Aedes aegypti 5576571 – Deoxyuridine 5'-triphosphate nucleotidohydrolase

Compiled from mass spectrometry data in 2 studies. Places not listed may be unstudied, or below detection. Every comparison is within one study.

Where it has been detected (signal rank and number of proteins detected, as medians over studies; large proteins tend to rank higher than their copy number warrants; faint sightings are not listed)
embryo (Aedes aegypti with Wolbachia pipientis) | rank 200 of 1000 (1 study)
Aag-2 cells | rank 320 of 1400 (1 study)
Aag-2 cells (Aedes aegypti with Chikungunya virus) | rank 340 of 1300 (1 study)
testis (Aedes aegypti with Wolbachia pipientis) | rank 760 of 2400 (1 study)

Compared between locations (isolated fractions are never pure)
early embryo vs testis [Aedes aegypti]: 2.5× higher (n=3)